Title: vps74 – Vacuolar protein sorting-associated protein 74 in Schizosaccharomyces pombe

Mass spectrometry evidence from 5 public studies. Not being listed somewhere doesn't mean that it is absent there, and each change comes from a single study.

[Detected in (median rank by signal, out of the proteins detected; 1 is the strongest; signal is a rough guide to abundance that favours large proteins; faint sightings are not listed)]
• cultured cells [rank 930 of 2400 (3 studies, 750 to 1300)]

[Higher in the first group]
• thiamine (3 h, slp1 repression) vs no thiamine (3 h) — fission yeast p41-nmt1:slp1 cells grown in EMM — 3.6x (n=4)
• phosphate-free medium for 12 h vs before starvation — Schizosaccharomyces pombe whole-cell lysates — 1.5x
• phosphate-free medium for 24 h vs before starvation — Schizosaccharomyces pombe whole-cell lysates — 1.8x
• phosphate starvation for 12 h vs phosphate-replete medium — culture medium of Schizosaccharomyces pombe cells grown in defined synthetic medium for 12 h — 4.3x (n=3)